**Caenorhabditis elegans Exportin-7 (xpo-7)**

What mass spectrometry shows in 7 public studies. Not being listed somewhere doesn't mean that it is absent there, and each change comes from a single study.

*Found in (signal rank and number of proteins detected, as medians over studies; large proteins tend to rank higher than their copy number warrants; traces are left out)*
- embryo; rank 700 of 1900 (1 study)
- whole animal; rank 1200 of 4700 (2 studies, 1000 to 1400)
- whole organism; rank 2000 of 4400 (2 studies, 1800 to 2300)

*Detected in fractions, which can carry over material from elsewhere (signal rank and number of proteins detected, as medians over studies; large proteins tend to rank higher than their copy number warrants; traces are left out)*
- whole animal, insoluble fraction; rank 840 of 3900 (1 study)

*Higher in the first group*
- day 6 vs day 0, wild type, in insoluble protein aggregates from Caenorhabditis elegans: 1.5x (n=3)

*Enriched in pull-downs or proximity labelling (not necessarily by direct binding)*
- anti-Lys48-linked polyubiquitin IP vs anti-FLAG control IP, in immunoprecipitates from wild-type Caenorhabditis elegans at day 5 of adulthood: quantified only in K48 polyUb IP (n=3)